## Vitis vinifera VIT_14s0060g01920 – PUA domain-containing protein

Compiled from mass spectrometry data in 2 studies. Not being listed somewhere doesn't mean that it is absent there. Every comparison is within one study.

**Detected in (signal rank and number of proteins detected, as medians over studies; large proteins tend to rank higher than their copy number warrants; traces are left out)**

- leaf petiole	#1400 of 3900 (1 study)
- leaf petiole (Vitis vinifera with Grapevine red blotch virus)	#1500 of 4000 (1 study)

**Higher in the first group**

- veraison vs pre-veraison, in berry mesocarp of Niagara Rosada grapevine: 1.9-fold (n=3)
- post-veraison vs pre-veraison, in berry mesocarp of Niagara Rosada grapevine: 2.4-fold (n=3)